Danio rerio Acidic leucine-rich nuclear phosphoprotein 32 family member E (anp32e)

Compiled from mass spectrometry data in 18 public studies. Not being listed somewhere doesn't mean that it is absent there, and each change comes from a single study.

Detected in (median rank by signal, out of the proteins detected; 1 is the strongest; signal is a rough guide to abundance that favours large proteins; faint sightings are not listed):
* embryo — #240 of 7700 (1 study)
* eye — #140 of 1700 (2 studies, 86 to 190)
* PAC2 cells — #330 of 6400 (1 study)
* brain — #120 of 800 (1 study)
* endothelial cells — #230 of 2000 (1 study)
* atrium — #630 of 5300 (1 study)
* ventricle — #620 of 5000 (1 study)
* larva — #570 of 3700 (2 studies, 420 to 720)
* larval trunk — #740 of 5700 (1 study)
* tectum and habenula — #320 of 720 (1 study)
* heart — #450 of 1200 (1 study)
* heart ventricle — #300 of 440 (1 study)
* liver — #1100 of 5200 (1 study)
* sperm — #1100 of 4700 (1 study)
* testis — #580 of 1100 (1 study)
* heart atrium — #570 of 830 (1 study)
* gastrointestinal tract — #1100 of 1700 (1 study)